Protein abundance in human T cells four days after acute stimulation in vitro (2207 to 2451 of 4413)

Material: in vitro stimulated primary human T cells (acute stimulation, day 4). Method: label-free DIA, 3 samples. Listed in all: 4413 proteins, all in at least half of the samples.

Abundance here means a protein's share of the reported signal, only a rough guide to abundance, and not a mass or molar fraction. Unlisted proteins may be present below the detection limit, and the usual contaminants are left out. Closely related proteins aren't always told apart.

2207. GNS [P15586] | 20 ppm
2208. C8orf33 [Q9H7E9] | 20 ppm
2209. DERA [Q9Y315] | 20 ppm
2210. GET4 [Q7L5D6] | 20 ppm
2211. MOB4 [Q9Y3A3] | 19 ppm
2212. NUSAP1 [Q9BXS6] | 19 ppm
2213. GMFB [P60983] | 19 ppm
2214. RABEPK [Q7Z6M1] | 19 ppm
2215. AKAP9 [Q99996] | 19 ppm
2216. TOR1A [O14656] | 19 ppm
2217. MVK [Q03426] | 19 ppm
2218. PTDSS1 [P48651] | 19 ppm
2219. PCID2 [Q5JVF3] | 19 ppm
2220. SPC25 [Q9HBM1] | 19 ppm
2221. SRRM1 [Q8IYB3] | 19 ppm
2222. NDUFB4 [O95168] | 19 ppm
2223. FAM50A [Q14320] | 19 ppm
2224. EFL1 [Q7Z2Z2] | 19 ppm
2225. EMG1 [Q92979] | 19 ppm
2226. MAPK3 [P27361] | 19 ppm
2227. MAGT1 [Q9H0U3] | 19 ppm
2228. ATXN2 [Q99700] | 19 ppm
2229. ZZEF1 [O43149] | 19 ppm
2230. GADD45GIP1 [Q8TAE8] | 19 ppm
2231. ITM2C [Q9NQX7] | 19 ppm
2232. NOL6 [Q9H6R4] | 19 ppm
2233. CCDC22 [O60826] | 19 ppm
2234. ABRAXAS2 [Q15018] | 19 ppm
2235. SLC16A1 [P53985] | 19 ppm
2236. CD6 [P30203] | 19 ppm
2237. HAGH [Q16775] | 19 ppm
2238. PURA [Q00577] | 19 ppm
2239. LRCH3 [Q96II8] | 19 ppm
2240. MRPL16 [Q9NX20] | 19 ppm
2241. MAP2K1 [Q02750] | 19 ppm
2242. USP24 [Q9UPU5] | 19 ppm
2243. FLOT1 [O75955] | 19 ppm
2244. MRPS25 [P82663] | 19 ppm
2245. NCKIPSD [Q9NZQ3] | 19 ppm
2246. NDE1 [Q9NXR1] | 19 ppm
2247. SLC27A2 [O14975] | 19 ppm
2248. RANBP9 [Q96S59] | 19 ppm
2249. DNAJC3 [Q13217] | 19 ppm
2250. WDR36 [Q8NI36] | 19 ppm
2251. FUT8 [Q9BYC5] | 19 ppm
2252. CBL [P22681] | 19 ppm
2253. ANAPC7 [Q9UJX3] | 19 ppm
2254. BCS1L [Q9Y276] | 18 ppm
2255. THUMPD3 [Q9BV44] | 18 ppm
2256. PWP1 [Q13610] | 18 ppm
2257. TBK1 [Q9UHD2] | 18 ppm
2258. DHX36 [Q9H2U1] | 18 ppm
2259. COPG2 [Q9UBF2] | 18 ppm
2260. GZMA [P12544] | 18 ppm
2261. RASA1 [P20936] | 18 ppm
2262. TRRAP [Q9Y4A5] | 18 ppm
2263. TELO2 [Q9Y4R8] | 18 ppm
2264. ORMDL3 [Q8N138] | 18 ppm
2265. PLIN3 [O60664] | 18 ppm
2266. PASK [Q96RG2] | 18 ppm
2267. POLR1B [Q9H9Y6] | 18 ppm
2268. RBMXL3 [Q8N7X1] | 18 ppm
2269. EDC3 [Q96F86] | 18 ppm
2270. PSTPIP2 [Q9H939] | 18 ppm
2271. KIF3A [Q9Y496] | 18 ppm
2272. IER3IP1 [Q9Y5U9] | 18 ppm
2273. CD2 [P06729] | 18 ppm
2274. EXOSC9 [Q06265] | 18 ppm
2275. TMEM35B [Q8NCS4] | 18 ppm
2276. CYTIP [O60759] | 18 ppm
2277. SUPV3L1 [Q8IYB8] | 18 ppm
2278. ARIH1 [Q9Y4X5] | 18 ppm
2279. CEMIP2 [Q9UHN6] | 18 ppm
2280. NDUFA8 [P51970] | 18 ppm
2281. PIN4 [Q9Y237] | 18 ppm
2282. PIP4K2A [P48426] | 18 ppm
2283. PPIE [Q9UNP9] | 18 ppm
2284. POLE [Q07864] | 18 ppm
2285. TRIM21 [P19474] | 18 ppm
2286. CASP8 [Q14790] | 18 ppm
2287. HNRNPH3 [P31942] | 18 ppm
2288. TNFAIP8 [O95379] | 18 ppm
2289. SPN [P16150] | 18 ppm
2290. COPS7A [Q9UBW8] | 17 ppm
2291. OAS3 [Q9Y6K5] | 17 ppm
2292. HPF1 [Q9NWY4] | 17 ppm
2293. PLD3 [Q8IV08] | 17 ppm
2294. MRPS18A [Q9NVS2] | 17 ppm
2295. LANCL2 [Q9NS86] | 17 ppm
2296. PAPOLA [P51003] | 17 ppm
2297. POLR3C [Q9BUI4] | 17 ppm
2298. SYNE3 [Q6ZMZ3] | 17 ppm
2299. DDX54 [Q8TDD1] | 17 ppm
2300. DNAJC11 [Q9NVH1] | 17 ppm
2301. ACTR3B [Q9P1U1] | 17 ppm
2302. TBL1XR1 [Q9BZK7] | 17 ppm
2303. ARL8B [Q9NVJ2] | 17 ppm
2304. CUL4B [Q13620] | 17 ppm
2305. GPT2 [Q8TD30] | 17 ppm
2306. SYNE1 [Q8NF91] | 17 ppm
2307. HAUS4 [Q9H6D7] | 17 ppm
2308. SMARCE1 [Q969G3] | 17 ppm
2309. DUS3L [Q96G46] | 17 ppm
2310. NHP2 [Q9NX24] | 17 ppm
2311. RIOK1 [Q9BRS2] | 17 ppm
2312. ECI2 [O75521] | 17 ppm
2313. SCAMP2 [O15127] | 17 ppm
2314. JUNB [P17275] | 17 ppm
2315. SEC16A [O15027] | 17 ppm
2316. FTO [Q9C0B1] | 17 ppm
2317. CYFIP1 [Q7L576] | 17 ppm
2318. VWA8 [A3KMH1] | 17 ppm
2319. IKBKG [Q9Y6K9] | 17 ppm
2320. SKIC2 [Q15477] | 17 ppm
2321. PSTPIP1 [O43586] | 17 ppm
2322. APPL1 [Q9UKG1] | 17 ppm
2323. USP4 [Q13107] | 17 ppm
2324. EMC3 [Q9P0I2] | 17 ppm
2325. MRPL45 [Q9BRJ2] | 16 ppm
2326. MYD88 [Q99836] | 16 ppm
2327. PPP6R3 [Q5H9R7] | 16 ppm
2328. RDH10 [Q8IZV5] | 16 ppm
2329. EMC4 [Q5J8M3] | 16 ppm
2330. PNN [Q9H307] | 16 ppm
2331. UBE2E1 [P51965] | 16 ppm
2332. HPDL [Q96IR7] | 16 ppm
2333. SPAG5 [Q96R06] | 16 ppm
2334. RBM34 [P42696] | 16 ppm
2335. TXNDC17 [Q9BRA2] | 16 ppm
2336. ATP6V0D1 [P61421] | 16 ppm
2337. KPNA4 [O00629] | 16 ppm
2338. MYO1F [O00160] | 16 ppm
2339. KDM1A [O60341] | 16 ppm
2340. PRKRA [O75569] | 16 ppm
2341. NPC2 [P61916] | 16 ppm
2342. TRMT2A [Q8IZ69] | 16 ppm
2343. GSK3B [P49841] | 16 ppm
2344. CUSTOS [Q96C57] | 16 ppm
2345. CPPED1 [Q9BRF8] | 16 ppm
2346. CDK5 [Q00535] | 16 ppm
2347. PDXP [Q96GD0] | 16 ppm
2348. MAP1S [Q66K74] | 16 ppm
2349. TMX3 [Q96JJ7] | 16 ppm
2350. SNF8 [Q96H20] | 16 ppm
2351. POLR2G [P62487] | 16 ppm
2352. UBA7 [P41226] | 16 ppm
2353. DCTN4 [Q9UJW0] | 16 ppm
2354. KIN [O60870] | 16 ppm
2355. STARD9 [Q9P2P6] | 16 ppm
2356. PRIM1 [P49642] | 16 ppm
2357. PCM1 [Q15154] | 16 ppm
2358. CLPTM1 [O96005] | 16 ppm
2359. FECH [P22830] | 16 ppm
2360. TDP1 [Q9NUW8] | 16 ppm
2361. VPS4A [Q9UN37] | 16 ppm
2362. RGS3 [P49796] | 16 ppm
2363. COMMD3 [Q9UBI1] | 16 ppm
2364. PIK3R4 [Q99570] | 16 ppm
2365. RPUSD2 [Q8IZ73] | 16 ppm
2366. PPP4R3A [Q6IN85] | 16 ppm
2367. BCKDHA [P12694] | 16 ppm
2368. KIFBP [Q96EK5] | 16 ppm
2369. NBN [O60934] | 16 ppm
2370. HK3 [P52790] | 16 ppm
2371. ITGA4 [P13612] | 16 ppm
2372. TMEM165 [Q9HC07] | 16 ppm
2373. VMP1 [Q96GC9] | 16 ppm
2374. TMEM167A [Q8TBQ9] | 16 ppm
2375. MIER1 [Q8N108] | 16 ppm
2376. FNTA [P49354] | 16 ppm
2377. CBLB [Q13191] | 16 ppm
2378. HMGCL [P35914] | 16 ppm
2379. IDH3G [P51553] | 16 ppm
2380. MRPS31 [Q92665] | 16 ppm
2381. SNW1 [Q13573] | 16 ppm
2382. ARMC10 [Q8N2F6] | 15 ppm
2383. MYCBP2 [O75592] | 15 ppm
2384. CERT1 [Q9Y5P4] | 15 ppm
2385. MRPS30 [Q9NP92] | 15 ppm
2386. NPM3 [O75607] | 15 ppm
2387. NUDT1 [P36639] | 15 ppm
2388. PLK1 [P53350] | 15 ppm
2389. ATL3 [Q6DD88] | 15 ppm
2390. ASCC2 [Q9H1I8] | 15 ppm
2391. LDHAL6B [Q9BYZ2] | 15 ppm
2392. NIFK [Q9BYG3] | 15 ppm
2393. NEK9 [Q8TD19] | 15 ppm
2394. PRMT7 [Q9NVM4] | 15 ppm
2395. DCAF7 [P61962] | 15 ppm
2396. MIPEP [Q99797] | 15 ppm
2397. IKBIP [Q70UQ0] | 15 ppm
2398. RDX [P35241] | 15 ppm
2399. PTPRE [P23469] | 15 ppm
2400. JPT1 [Q9UK76] | 15 ppm
2401. ACO1 [P21399] | 15 ppm
2402. GSK3A [P49840] | 15 ppm
2403. NXF1 [Q9UBU9] | 15 ppm
2404. XAB2 [Q9HCS7] | 15 ppm
2405. LGALS1 [P09382] | 15 ppm
2406. TMED7 [Q9Y3B3] | 15 ppm
2407. INTS13 [Q9NVM9] | 15 ppm
2408. SPOCK2 [Q92563] | 15 ppm
2409. MRM3 [Q9HC36] | 15 ppm
2410. H1-1 [Q02539] | 15 ppm
2411. TBC1D5 [Q92609] | 15 ppm
2412. SLC25A20 [O43772] | 15 ppm
2413. HTATIP2 [Q9BUP3] | 15 ppm
2414. DPP7 [Q9UHL4] | 15 ppm
2415. PYCR3 [Q53H96] | 15 ppm
2416. FADS1 [O60427] | 15 ppm
2417. DKC1 [O60832] | 15 ppm
2418. PRPF38A [Q8NAV1] | 15 ppm
2419. CDIPT [O14735] | 15 ppm
2420. CNP [P09543] | 15 ppm
2421. ACOX1 [Q15067] | 15 ppm
2422. SURF1 [Q15526] | 15 ppm
2423. QTRT2 [Q9H974] | 15 ppm
2424. TIA1 [P31483] | 15 ppm
2425. REL [Q04864] | 15 ppm
2426. HSP90AA5P [Q58FG0] | 15 ppm
2427. PCYT2 [Q99447] | 15 ppm
2428. NUP188 [Q5SRE5] | 15 ppm
2429. BIRC6 [Q9NR09] | 14 ppm
2430. MRPL40 [Q9NQ50] | 14 ppm
2431. NTPCR [Q9BSD7] | 14 ppm
2432. FOXRED1 [Q96CU9] | 14 ppm
2433. STRBP [Q96SI9] | 14 ppm
2434. PRKCH [P24723] | 14 ppm
2435. TMEM209 [Q96SK2] | 14 ppm
2436. PRKD2 [Q9BZL6] | 14 ppm
2437. YTHDF2 [Q9Y5A9] | 14 ppm
2438. EIF1AD [Q8N9N8] | 14 ppm
2439. TRMT6 [Q9UJA5] | 14 ppm
2440. SNX12 [Q9UMY4] | 14 ppm
2441. ZC3H7B [Q9UGR2] | 14 ppm
2442. NOLC1 [Q14978] | 14 ppm
2443. PPIL4 [Q8WUA2] | 14 ppm
2444. ARMCX3 [Q9UH62] | 14 ppm
2445. SLC27A4 [Q6P1M0] | 14 ppm
2446. SPOUT1 [Q5T280] | 14 ppm
2447. NLRP2 [Q9NX02] | 14 ppm
2448. MRPL41 [Q8IXM3] | 14 ppm
2449. KIF21A [Q7Z4S6] | 14 ppm
2450. XRCC1 [P18887] | 14 ppm
2451. NRAS [P01111] | 14 ppm